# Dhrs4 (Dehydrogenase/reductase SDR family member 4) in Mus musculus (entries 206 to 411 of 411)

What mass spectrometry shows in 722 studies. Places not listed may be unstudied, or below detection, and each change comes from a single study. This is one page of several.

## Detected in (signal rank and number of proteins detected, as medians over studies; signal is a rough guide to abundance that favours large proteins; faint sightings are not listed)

  circle of Willis | #1900 of 4000 (1 study)
  Ba/F3 cells | #2100 of 4900 (3 studies, 1300 to 2200)
  calvarial osteoblasts | #2100 of 4800 (1 study)
  preMegE bone marrow progenitors | #2000 of 4200 (1 study)
  blood myeloid cells | #2400 of 6000 (1 study)
  peritoneal mast cells | #2100 of 4700 (1 study)
  immortalized bone marrow-derived macrophages | #2100 of 4400 (5 studies, 1600 to 2600)
  aorta | #2100 of 4400 (3 studies, 1500 to 2400)
  preosteoclasts | #2300 of 5600 (1 study)
  retina | #2100 of 4500 (7 studies, 1500 to 3000)
  neural retina | #2500 of 6200 (2 studies, 1900 to 3000)
  pulmonary artery smooth muscle cells | #1500 of 2200 (1 study)
  Hepa 1-6 cells | #2500 of 6100 (2 studies, 2200 to 2800)
  BV-2 cells | #2500 of 6200 (3 studies, 2100 to 3700)
  embryo head | #2800 of 7400 (1 study)
  lung neutrophils | #2000 of 3800 (1 study)
  lens | #1800 of 3200 (1 study)
  striatum | #2500 of 5700 (7 studies, 1900 to 3000)
  spleen T cells | #1900 of 3300 (1 study)
  granulosa cells | #1900 of 3200 (1 study)
  LLC cells | #2500 of 5500 (1 study)
  naive CD8+ T cells | #2300 of 4700 (2 studies, 2000 to 2600)
  forepaw | #2000 of 3500 (1 study)
  midbrain | #2400 of 5100 (1 study)
  prefrontal cortex | #2500 of 5600 (4 studies, 1600 to 3000)
  aortic root | #1700 of 2400 (1 study)
  Hoxb8-derived macrophages | #2500 of 5100 (2 studies, 2300 to 2600)
  Hoxb8 progenitor cells | #2400 of 4800 (1 study)
  alveolar macrophages | #2200 of 4000 (1 study)
  3T3-L1 adipocytes | #1900 of 3000 (1 study)
  cerebral cortex | #2800 of 6300 (11 studies, middle half 2000 to 3200)
  muscle stem cells | #2700 of 5900 (2 studies, 2400 to 3000)
  immortalized macrophages | #2600 of 4900 (1 study)
  pancreatic ductal adenocarcinoma xenograft (Homo sapiens with Mus musculus) | #1900 of 2800 (1 study)
  liver sinusoidal endothelial cells | #2900 of 6500 (1 study)
  corpus callosum | #2600 of 5100 (2 studies, 2400 to 2900)
  mast cells | #3000 of 6600 (1 study)
  cortical GFP-negative cells | #2400 of 3900 (2 studies, 2200 to 2500)
  cortical neurons | #2900 of 6000 (5 studies, 1500 to 4700)
  cortex | #2400 of 4200 (1 study)
  mixed forebrain culture | #2200 of 3300 (1 study)
  pluripotent stem cells | #3200 of 7000 (1 study)
  CGR8 cells | #2900 of 6000 (1 study)
  bEnd.3 cells | #2800 of 5300 (2 studies, 2600 to 3000)
  embryonic stem cells | #2700 of 5000 (22 studies, middle half 2200 to 3200)
  nucleus pulposus | #2600 of 4300 (1 study)
  hippocampal neurons | #3400 of 7300 (2 studies, 3000 to 3900)
  LM3 cells | #3100 of 5800 (1 study)
  MutuDC cells | #3300 of 6400 (1 study)
  induced regulatory T cells | #2500 of 3800 (1 study)
  bone marrow neutrophils | #2600 of 4100 (2 studies, 2600 to 2700)
  RAW264.7 cells | #3000 of 5300 (3 studies, 850 to 3000)
  spermatogonia | #3200 of 5900 (2 studies, 2400 to 4000)
  Hoxb8-derived neutrophils | #2600 of 3900 (1 study)
  Pfa1 cells | #2700 of 4100 (1 study)
  cortico-hippocampal neurons | #2700 of 4000 (1 study)
  Th17 cells | #3400 of 6000 (1 study)
  gastruloids | #3100 of 5000 (1 study)
  cortical neurons (Mus musculus with West Nile virus) | #3100 of 4800 (1 study)
  pancreatic cancer cells | #3800 of 7100 (1 study)
  mini-oocytes | #3500 of 6000 (1 study)
  E0771 cells | #3600 of 6000 (1 study)
  pericytes | #3400 of 5000 (1 study)
  mammary xenograft tumor (Homo sapiens with Mus musculus) | #4600 of 8100 (1 study)
  spermatocytes | #4400 of 7000 (1 study)
  hippocampal graft (Homo sapiens with Mus musculus) | #4800 of 7600 (1 study)
  ML-1 cells | #4700 of 7000 (1 study)

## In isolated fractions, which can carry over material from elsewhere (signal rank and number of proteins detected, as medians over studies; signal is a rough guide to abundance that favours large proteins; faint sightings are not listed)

  kidney, nuclear extract | #270 of 7200 (1 study)
  liver, mitochondria | #140 of 1600 (9 studies, middle half 64 to 190)
  kidney, mitochondria | #120 of 1100 (2 studies, 26 to 210)
  heart left ventricle, soluble fraction | #230 of 3800 (1 study)
  primary hepatocytes, insoluble fraction | #180 of 2200 (1 study)
  liver, nuclear extract | #340 of 6500 (1 study)
  heart, membranes | #270 of 3800 (2 studies, 140 to 400)
  heart, mitochondria | #170 of 890 (13 studies, middle half 140 to 180)
  liver, membranes | #340 of 3500 (1 study)
  liver, cytoplasm | #520 of 6600 (1 study)
  kidney tubular epithelial cells, mitochondria | #240 of 1400 (1 study)
  intestinal organoids, mitochondria | #350 of 2700 (1 study)
  brown adipose tissue, mitochondria | #240 of 1100 (7 studies, 110 to 300)
  liver, post-nuclear supernatant | #480 of 3800 (1 study)
  heart, decellularized extracellular matrix | #410 of 2600 (1 study)
  kidney, extracted fraction | #400 of 2300 (1 study)
  skeletal muscle, mitochondria | #270 of 1000 (1 study)
  liver, extracellular vesicles | #320 of 1400 (1 study)
  neocortex, 80S ribosomes | #430 of 2200 (1 study)
  brain endothelial cells, extracellular vesicles | #680 of 4900 (1 study)
  bone marrow, membranes | #900 of 8500 (1 study)
  brain microvessels, microvascular fragments | #1000 of 9100 (1 study)
  primary hepatocytes, culture medium | #590 of 2900 (1 study)
  liver, extracellular matrix | #630 of 2800 (1 study)
  J774 macrophages, light membranes | #730 of 3100 (1 study)
  brown adipocytes, mitochondria | #810 of 3200 (1 study)
  embryonic stem cells, nucleus | #800 of 3100 (1 study)
  T-cell blasts, exosomes | #860 of 3500 (1 study)
  hippocampus, synaptosomes | #1300 of 8100 (1 study)
  brain, synaptoneurosomes | #990 of 4300 (1 study)
  brain, mitochondria | #860 of 3100 (1 study)
  GT1-7 cells, mitochondria | #980 of 3400 (1 study)
  cerebral cortex, synaptosomes | #1500 of 8100 (1 study)
  GT1-7 cells, light organelle pellet | #1000 of 3500 (1 study)
  gastrocnemius muscle, soluble fraction | #1200 of 4300 (1 study)
  stem cells, chromatin | #1300 of 4600 (1 study)
  lung, nuclear extract | #1800 of 7400 (1 study)
  striatum, synaptosomes | #1900 of 7800 (1 study)
  gonadal white adipocytes, culture medium | #1800 of 6900 (1 study)
  small intestinal epithelial cells, membranes | #1800 of 6400 (1 study)

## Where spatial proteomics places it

  mitochondrion (UniProt gives peroxisome) | E14TG2a cells

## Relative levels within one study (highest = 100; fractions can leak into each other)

  kidney mitochondria 100, liver mitochondria 73, heart mitochondria 22, brown adipose tissue mitochondria 17
  left ventricle 100, right ventricle 87, left atrium 18, right atrium 14
  mesangial cells 100, podocytes 55, glomerular endothelial cells 41
  kidney 100, liver 52, brain 24
  kidney 100, lung 15, thymus 6, spleen 6
  microglia 100, cultured microglia 65, BV-2 cells 42
  kidney 100, liver 43, brain 10
  heart 100, kidney 55, gonadal adipose tissue 39, liver 38, down to spleen 4
  paw skin 100, dorsal spinal cord 58, dorsal root ganglion 52, sciatic nerve 39
  fractions of neural stem cells: nucleus 100, whole 31, cytosol 19
  fractions of 4T1 cells: motile vesicles 100, blebbisomes 66, 2800 g pellet 28, large extracellular vesicles 16, down to small extracellular vesicles 2

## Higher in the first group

  biceps femoris muscle of young mice | voluntary wheel running vs sedentary, male mice at ZT4 | 1.9× (n=3)
  biceps femoris muscle of young mice | voluntary wheel running vs sedentary, male mice at ZT16 | 1.5× (n=3)
  biceps femoris muscle of young mice | voluntary wheel running vs sedentary, female mice at ZT4 | 2.1× (n=3)
  biceps femoris muscle of young mice | voluntary wheel running vs sedentary, female mice at ZT16 | 2× (n=3)
  interscapular brown adipose tissue of mice | high-fat diet vs normal chow diet | 1.4× (n=4)
  brown adipose tissue of mice | 12 weeks high-fat diet vs chow diet, in wild type | 1.5× (n=4)
  mouse embryonic fibroblasts and early iPSC colonies during reprogramming with Yamanaka factors | CYLD-deficient vs wild-type, day 3 of reprogramming | 1.6× (n=3)
  immortalized mouse embryonic fibroblasts | Clpp knockout vs control, both with non-targeting siRNA | quantified only in CLPP KO (n=3)
  immortalized mouse embryonic fibroblasts | Lonp1 siRNA knockdown (48 h) vs non-targeting siRNA | quantified only in LONP1 KD (n=3)
  immortalized mouse embryonic fibroblasts | Clpp knockout plus Lonp1 knockdown vs control | quantified only in CLPP KO + LONP1 KD (n=3)
  mouse E14Tg2a embryonic stem cells | serum/LIF steady state vs 2iL ground state | 2.5× (n=3)
  gastrocnemius muscle of adult male mice | COX10 knockout vs wild type | 1.5× (n=3)
  mouse embryonic stem cell-derived gastruloids | 96 h vs 0 h | 1.6× (n=3)
  mouse embryonic stem cell-derived gastruloids | 120 h vs 0 h | 1.9× (n=3)
  mouse embryonic stem cell-derived gastruloids | 72 h vs 0 h | 1.6× (n=3)
  mini-gut organoids grown from mouse Lgr5+ intestinal stem cells in Matrigel | differentiated enterocyte-like state (Wnt inhibition with IWP-2) vs crypt-like state (Wnt stimulation with CHIR99021) | 2.3× (n=3)
  mini-gut organoids grown in Matrigel from mouse Lgr5+ intestinal stem cells | differentiated (Wnt inhibition, IWP-2) vs crypt-like (Wnt stimulation, CHIR99021) | 2.3× (n=3)
  kidney lysosomal fractions of mice | AEP knockout vs wild type | 1.6× (n=3)
  kidney of C57BL/6J mice | 4 weeks vs 1 week of age | 2.7× (n=10)
  Lin-negative leukemia stem cells sorted from spleens of leukemic mice | Slc6a6 (TauT) knockout vs wild type | 1.5× (n=5)
  liver of female Lal-/- (lysosomal acid lipase-deficient) mice | lanifibranor (30 mg/kg, 21 days) vs vehicle | 2.2× (n=4)
  oocyte-like cells (mini-oocytes) induced in culture from mouse embryonic stem cells vs fully grown oocytes collected from ovaries of mice | 4F mini-oocytes (day 21) vs in vivo fully grown oocytes | 1.8× (n=3)
  oocyte-like cells (mini-oocytes) induced in culture from mouse embryonic stem cells vs fully grown oocytes collected from ovaries of mice | 8F mini-oocytes (day 21) vs in vivo fully grown oocytes | 3× (n=3)
  NIH 3T3 mouse fibroblasts embedded in 3D collagen type I matrices | anoxia vs normoxia, both in stiff collagen matrix | 1.6× (n=3)
  primary hepatocytes isolated from liver of adult male C57BL/6NTac mice and 2D-cultured vs liver of adult male C57BL/6NTac mice | 24 h 2D culture of primary hepatocytes vs whole liver | 3× (n=8)
  quadriceps muscle of young mice | voluntary wheel running vs sedentary, female mice at ZT16 | 1.9× (n=3)
  sorted male germ cells from mouse testis | round spermatids vs late diplotene spermatocytes | 2.4× (n=3)
  back skin of mice | old vs young | 1.5× (n=4)
  sorted male germ cells from mouse testis | zygotene vs leptotene spermatocytes | 1.6× (n=3)
  synaptic membrane fraction from striatum of mice | glutamatergic neuron-specific Fbxo7 knockout vs wild type | 1.5× (n=3)
  subcutaneous white adipose tissue of adult male C57BL/6 mice | high-fat diet in low responders vs control diet | 1.6× (n=5)
  subcutaneous white adipose tissue of male C57BL/6J mice | cold (5 °C) vs thermoneutral (30 °C), 3 weeks | 2.2× (n=5)

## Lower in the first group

  3T3-L1 adipocytes differentiated in culture | Lactobacillus reuteri lysate vs untreated, day 8 of differentiation | 2.1× (n=4)
  brainstem of 10-day-old mice | Pex2 knockout vs control | 1.6× (n=5)
  mouse embryonic fibroblasts and early iPSC colonies during reprogramming with Yamanaka factors | day 3 vs day 0 of reprogramming, wild-type | 2.1× (n=3)
  mouse E14Tg2a embryonic stem cells | 2iL to serum/LIF for 1 day vs 2iL | 2.1× (n=3)
  medium conditioned for 24 h by gonadal white adipose tissue adipocytes from high-fat-diet-fed mice | medium from Atg7 knockout adipocytes vs medium from wild type adipocytes, both on high-fat diet | 1.8× (n=4)
  hearts of 26-day-old Bud23 fl/fl mice | Bud23 knockout (Mck-Cre) vs Cre-negative littermate control | 1.7× (n=3)
  heart tissue of mice | heterozygous Chchd10 mutant knock-in vs wild type | 1.8× (n=4)
  Percoll-purified mitochondria from hearts of mice | Mterf4 knockout vs control | 1.5× (n=4)
  Percoll-purified mitochondria from hearts of mice | Lrpprc knockout vs control | 1.5× (n=3)
  heart tissue of mice | Barth syndrome model vs wild type, both given solvent | 2.2× (n=3)
  organic phase (non-RNA-bound) protein fraction (OOPS) of mouse iKras pancreatic ductal adenocarcinoma cells | Kras G12D induction (doxycycline 24 h) vs uninduced | 1.5× (n=8)
  inguinal white adipose tissue of adult male C57BL/6J mice | high-fat diet-induced obesity vs chow-fed control | 1.8× (n=5)
  kidney of adult mice | unilateral ureteral obstruction vs sham operation | 7.9× (n=5)
  liver of BALB/c nude mice | SEKI melanoma xenograft cachexia vs tumour-free controls, females | 1.5× (n=2)
  liver of BALB/c nude mice | SEKI melanoma xenograft cachexia vs tumour-free controls, males | 1.3× (n=2)
  liver of mice | liver-specific Lonp1 knockout vs wild type | 2× (n=3)
  liver of adult male CD2F1 mice | C26 tumour-bearing cachexia vs PBS control, both vehicle-treated | 1.6× (n=4)
  mouse RAW264.7 macrophage cell line | IFN-γ and LPS (24 h) vs untreated | 2.2× (n=3, technical repeats)
  right ventricle of mice | Pkp2 conditional knockout vs control | 1.4× (n=5)
  sciatic nerve of C57BL/6J mice | 14-week-old vs 4-week-old females | 1.6× (n=3)
  spleen of C57BL/6J mice | 4 weeks vs 1 week of age | 1.6× (n=10)
  testes of adult mice | Mov10l1 conditional knockout vs littermate control | 1.6× (n=5)

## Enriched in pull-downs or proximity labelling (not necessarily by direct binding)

  affinity pull-downs from cultured mouse cells | FUS pull-down vs control pull-down | quantified only in FUS bait (n=4)
  immunoprecipitates from E11.5 mouse embryos | IFT140 pull-down vs GFP control pull-down, in wild-type embryos | 3× (n=6)
  immunoprecipitates from E11.5 mouse embryos | IFT140 pull-down vs GFP control pull-down, in Wdr35 knockout embryos | 2.3× (n=6)
  mitotic lysate pellet of metaphase-arrested mouse E14Tg2a embryonic stem cells | flow-sorted mitotic chromosomes vs mitotic lysate pellet | 4.4× (n=3)
  anti-FLAG pull-downs from hearts of adult mice | FLAG-MTFP1 pull-down vs wild type control pull-down | quantified only in FLAG-MTFP1 (n=4)
  co-immunoprecipitations from mouse N2A cells expressing HA-tagged human SFPQ variants or empty vector | wild-type SFPQ pull-down vs empty vector | 2.1× (n=4)

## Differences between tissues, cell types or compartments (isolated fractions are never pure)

  extracellular vesicles from mouse 4T1 breast cancer cells | MoVes vs small EVs | 67× higher (n=3)
  extracellular vesicles from mouse 4T1 breast cancer cells | MoVes vs large EVs | 5.3× higher (n=3)
  Mus musculus | abscess interface vs cortex, 10 days post infection | quantified only in Cortex 10 dpi (n=2)
  Mus musculus | brain capillary fraction vs whole brain lysate | 2× higher (n=4)
  Mus musculus | isolated brain endothelial cells vs full brain tissue | 1.9× higher (n=4)
  Mus musculus mitochondria | heart vs skeletal muscle mitochondria, fed | 2.7× higher (n=5)
  Mus musculus | kidney vs brain | 4× higher (n=2)
  Mus musculus | kidney vs brain | 9.8× higher (n=2)
  Mus musculus nuclear extract | kidney vs liver, ZT7 | 1.8× higher (n=3)
  heart tissue of mice | left atrium vs left ventricle | 5.2× lower (n=3)
  Mus musculus mitochondria | liver vs heart | 2.9× higher (n=5)
  Mus musculus | liver vs brain | 2.1× higher (n=2)
  Mus musculus | liver vs brain | 4.3× higher (n=2)
  Mus musculus | lung vs kidney | 7.4× lower (n=3)
  Mus musculus membranes | lung vs liver | 2.1× lower (n=3)
  Mus musculus nuclear extract | lung vs liver, ZT7 | 7.3× lower (n=3)
  Mus musculus nuclear extract | lung vs liver, ZT10 | 9.6× lower (n=3)
  Mus musculus | mesangial cells vs endothelial cells | 2.3× higher (n=5)
  mouse neural stem cells | nucleus vs whole cell input | 3× higher (n=4)
  mouse neural stem cells | nucleus vs cytosol | 5× higher (n=4)
  heart tissue of mice | right atrium vs right ventricle | 5.6× lower (n=3)
  Mus musculus | epithelial cell-enriched fraction vs whole jejunum tissue | 2.1× higher (n=9)
  Mus musculus T-cell blasts | exosomes vs parental cell lysate | 6.5× higher (n=3)
  Mus musculus T-cell blasts | CD8+ vs CD4+ T-cell blast lysate | 2.1× lower (n=3)

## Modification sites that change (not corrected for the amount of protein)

  S221 phosphorylation (Q99LB2): liver of mice | long-acting glucagon analogue vs vehicle, chow diet | 4.5× higher (n=4)
  S221 phosphorylation (Q99LB2): liver of mice | long-acting glucagon analogue vs vehicle, wild type on high-fat diet | 3.6× higher (n=4)
  S222 phosphorylation (Q99LB2): liver of mice | long-acting glucagon analogue vs vehicle, chow diet | 2.8× higher (n=4)